# Rhizobium favelukesii gatA (Glutamyl-tRNA(Gln) amidotransferase subunit A)

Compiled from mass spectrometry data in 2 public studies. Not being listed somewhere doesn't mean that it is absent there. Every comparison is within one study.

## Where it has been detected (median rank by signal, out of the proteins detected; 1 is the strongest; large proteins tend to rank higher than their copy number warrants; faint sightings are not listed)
* cultured cells [#810 of 3300 (1 study)]

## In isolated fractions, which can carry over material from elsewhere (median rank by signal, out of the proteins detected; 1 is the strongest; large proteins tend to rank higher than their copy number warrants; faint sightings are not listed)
* cultured cells, cytosol [#230 of 1800 (1 study)]
* cultured cells, membranes [#440 of 2800 (1 study)]